**Culture medium of Cobetia sp. OBi1 with homarine added to glucose**

Glucose-grown Cobetia sp. OBi1 cells were resuspended for one hour in glucose seawater medium with ammonium, with or without a small additional amount of homarine. The cell-free medium was then concentrated by cation-exchange extraction and a targeted panel of polar metabolites was measured.

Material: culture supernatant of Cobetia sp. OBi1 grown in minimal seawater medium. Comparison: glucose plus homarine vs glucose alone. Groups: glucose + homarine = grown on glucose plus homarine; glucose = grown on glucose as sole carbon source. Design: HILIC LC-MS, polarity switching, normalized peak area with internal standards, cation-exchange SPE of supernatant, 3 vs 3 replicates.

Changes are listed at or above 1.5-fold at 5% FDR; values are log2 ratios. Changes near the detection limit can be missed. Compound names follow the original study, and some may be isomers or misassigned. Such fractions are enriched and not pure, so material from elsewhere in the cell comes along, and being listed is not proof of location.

Of 5 compounds tested, 2 were higher and none lower in “glucose + homarine” than in “glucose”.

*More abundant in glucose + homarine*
Homarine: +9.6, 3/3 agree; N-Methylglutamic acid: +1.5, 3/3 agree.

Homarine is much higher because it was added to the medium. N-Methylglutamate rises about threefold, indicating that some homarine-derived intermediate is released even when glucose is present.